**Human left ventricular myocardium in heart failure with right ventricular dysfunction versus non-failing donor hearts**

Left ventricular muscle was taken at heart transplantation from men with advanced heart failure with reduced ejection fraction and severely impaired right ventricular function. It was compared with tissue from donor hearts that had no heart failure but were not used for transplantation. Right ventricular dysfunction is a common complication of left-sided heart failure and worsens outcome.

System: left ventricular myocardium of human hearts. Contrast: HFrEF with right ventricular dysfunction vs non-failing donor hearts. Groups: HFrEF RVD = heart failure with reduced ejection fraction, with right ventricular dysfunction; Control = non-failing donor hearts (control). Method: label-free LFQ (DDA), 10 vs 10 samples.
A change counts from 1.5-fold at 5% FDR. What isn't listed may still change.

Of 2851 proteins tested, 53 were higher and 31 lower in “HFrEF RVD” than in “Control”.

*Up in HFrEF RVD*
Myosin-11 (MYH11) [P35749]: 53×, 10/10 agree; Myosin-10 (MYH10) [P35580]: 18×, 10/10 agree; Vimentin (VIM) [P08670]: 8.4×, 10/10 agree; Myosin-9 (MYH9) [P35579]: 6.9×, 10/10 agree; Ankyrin repeat domain-containing protein 1 (ANKRD1) [Q15327]: 5.3×, 10/10 agree; Plasminogen (PLG) [P00747]: 5×, 10/10 agree; Myosin regulatory light polypeptide 9 (MYL9) [P24844]: 4.9×, 10/10 agree; Alpha-crystallin B chain (CRYAB) [P02511]: 4.8×, 9/10 agree; N-acetylmuramoyl-L-alanine amidase (PGLYRP2) [Q96PD5]: 4.6×, 10/10 agree; Tubulin beta-6 chain (TUBB6) [Q9BUF5]: 4.6×, 10/10 agree; Microfibril-associated glycoprotein 4 (MFAP4) [P55083]: 3.9×, 10/10 agree.
Tubulin beta-8 chain (TUBB8) [Q3ZCM7]: 3.7×, 10/10 agree; Myosin light polypeptide 6 (MYL6) [P60660]: 3.5×, 10/10 agree; PDZ and LIM domain protein 3 (PDLIM3) [Q53GG5]: 3.2×, 9/10 agree; Gelsolin (GSN) [P06396]: 2.9×, 10/10 agree; Tubulin beta chain (TUBB) [P07437]: 2.9×, 10/10 agree; Elongation factor Tu, mitochondrial (TUFM) [P49411]: 2.9×, 10/10 agree; Transthyretin (TTR) [P02766]: 2.6×, 10/10 agree; Tubulin beta-2B chain (TUBB2B) [Q9BVA1]: 2.5×, 10/10 agree; Myoferlin (MYOF) [Q9NZM1]: 2.5×, 10/10 agree; Tubulin alpha-1A chain (TUBA1A) [Q71U36]: 2.5×, 10/10 agree; Splicing factor 1 (SF1) [Q15637]: 2.3×, 6/6 agree.
Afamin (AFM) [P43652]: 2.3×, 10/10 agree; Emerin (EMD) [P50402]: 2.3×, 10/10 agree; Alpha-2-HS-glycoprotein (AHSG) [P02765]: 2.3×, 10/10 agree; Albumin (ALB) [P02768]: 2.3×, 10/10 agree; Heterogeneous nuclear ribonucleoprotein M (HNRNPM) [P52272]: 2.3×, 10/10 agree; Pigment epithelium-derived factor (SERPINF1) [P36955]: 2.3×, 10/10 agree; Tubulin beta-4B chain (TUBB4B) [P68371]: 2.3×, 10/10 agree; Fibulin-5 (FBLN5) [Q9UBX5]: 2.3×, 6/6 agree; Tetranectin (CLEC3B) [P05452]: 2.2×, 10/10 agree; Tubulin alpha-4A chain (TUBA4A) [P68366]: 2.2×, 10/10 agree; Aldo-keto reductase family 1 member C3 (AKR1C3) [P42330]: 2.1×, 10/10 agree.
Probable D-lactate dehydrogenase, mitochondrial (LDHD) [Q86WU2]: 2.1×, 10/10 agree; Serotransferrin (TF) [P02787]: 2×, 10/10 agree; Actin, cytoplasmic 2 (ACTG1) [P63261]: 2×, 10/10 agree; DnaJ homolog subfamily A member 4 (DNAJA4) [Q8WW22]: 1.9×, 10/10 agree; Haloacid dehalogenase-like hydrolase domain-containing 5 (HDHD5) [Q9BXW7]: 1.8×, 9/10 agree; 5'-AMP-activated protein kinase subunit beta-2 (PRKAB2) [O43741]: 1.8×, 10/10 agree; Tubulin alpha-8 chain (TUBA8) [Q9NY65]: 1.8×, 10/10 agree; Small ribosomal subunit protein uS9 (RPS16) [P62249]: 1.8×, 10/10 agree; Alpha-actinin-4 (ACTN4) [O43707]: 1.8×, 10/10 agree; Heat shock 70 kDa protein 12A (HSPA12A) [O43301]: 1.8×, 10/10 agree; Carbonic anhydrase 1 (CA1) [P00915]: 1.7×, 10/10 agree.
DnaJ homolog subfamily A member 2 (DNAJA2) [O60884]: 1.7×, 10/10 agree; Translin (TSN) [Q15631]: 1.7×, 9/10 agree; Inverted formin-2 (INF2) [Q27J81]: 1.7×, 10/10 agree; Annexin A1 (ANXA1) [P04083]: 1.6×, 10/10 agree; Trimethyllysine dioxygenase, mitochondrial (TMLHE) [Q9NVH6]: 1.6×, 10/10 agree; Retinal dehydrogenase 2 (ALDH1A2) [O94788]: 1.6×, 8/9 agree; Aldo-keto reductase family 1 member C1 (AKR1C1) [Q04828]: 1.6×, 9/10 agree; Iron-sulfur cluster transfer protein NUBPL (NUBPL) [Q8TB37]: 1.5×, 10/10 agree.

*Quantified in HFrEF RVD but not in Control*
Myosin regulatory light chain 12A (MYL12A/MYL12B) [P19105]: 8/10 replicates.

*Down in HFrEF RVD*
C-reactive protein (CRP) [P02741]: 21×, 4/4 agree; [Pyruvate dehydrogenase (acetyl-transferring)] kinase isozyme 4, mitochondrial (PDK4) [Q16654]: 4.4×, 8/8 agree; Laminin subunit beta-1 (LAMB1) [P07942]: 3.7×, 10/10 agree; Laminin subunit alpha-2 (LAMA2) [P24043]: 3.1×, 10/10 agree; Laminin subunit alpha-5 (LAMA5) [O15230]: 3.1×, 9/9 agree; Transmembrane glycoprotein NMB (GPNMB) [Q14956]: 3×, 8/8 agree; Multimerin-2 (MMRN2) [Q9H8L6]: 3×, 6/6 agree; Lipopolysaccharide-binding protein (LBP) [P18428]: 2.9×, 10/10 agree; Laminin subunit gamma-1 (LAMC1) [P11047]: 2.5×, 10/10 agree; Nidogen-2 (NID2) [Q14112]: 2.2×, 9/10 agree; Antigen peptide transporter 1 (TAP1) [Q03518]: 2.2×, 7/7 agree; Cocaine esterase (CES2) [O00748]: 2.2×, 10/10 agree; ATP-binding cassette sub-family B member 10, mitochondrial (ABCB10) [Q9NRK6]: 2.1×, 9/9 agree.
Synaptophysin-like protein 2 (SYPL2) [Q5VXT5]: 2.1×, 9/10 agree; Beta-enolase (ENO3) [P13929]: 2×, 10/10 agree; Alpha-aminoadipic semialdehyde synthase, mitochondrial (AASS) [Q9UDR5]: 1.9×, 10/10 agree; Alpha-1-syntrophin (SNTA1) [Q13424]: 1.9×, 10/10 agree; Nidogen-1 (NID1) [P14543]: 1.9×, 10/10 agree; Trifunctional enzyme subunit alpha, mitochondrial (HADHA) [P40939]: 1.9×, 10/10 agree; Dystroglycan 1 (DAG1) [Q14118]: 1.9×, 10/10 agree; Neutral cholesterol ester hydrolase 1 (NCEH1) [Q6PIU2]: 1.9×, 10/10 agree; Trifunctional enzyme subunit beta, mitochondrial (HADHB) [P55084]: 1.8×, 10/10 agree; Glycogen phosphorylase, muscle form (PYGM) [P11217]: 1.8×, 10/10 agree; Integrin beta-1-binding protein 2 (ITGB1BP2) [Q9UKP3]: 1.8×, 10/10 agree; Long-chain-fatty-acid--CoA ligase 1 (ACSL1) [P33121]: 1.7×, 10/10 agree; Galectin-1 (LGALS1) [P09382]: 1.6×, 10/10 agree.
Popeye domain-containing protein 1 (POPDC1) [Q8NE79]: 1.6×, 10/10 agree; Sodium/potassium-transporting ATPase subunit alpha-2 (ATP1A2) [P50993]: 1.6×, 10/10 agree; Beta-sarcoglycan (SGCB) [Q16585]: 1.6×, 10/10 agree; Inactive hydroxysteroid dehydrogenase-like protein 1 (HSDL1) [Q3SXM5]: 1.5×, 10/10 agree; Heat shock 70 kDa protein 1B (HSPA1B/HSPA1A) [P0DMV9]: 1.5×, 10/10 agree.

Myosins of smooth-muscle and non-muscle type (MYH11, MYH10, MYH9, MYL9) and vimentin rise most in failing tissue, alongside ANKRD1 and alpha-crystallin B. Plasma proteins such as plasminogen, albumin, fetuin-A and transferrin are also higher. C-reactive protein is 21-fold lower and PDK4 4.4-fold lower in failing tissue, which likely reflects the inflammatory and metabolic state of brain-dead donors rather than heart failure itself.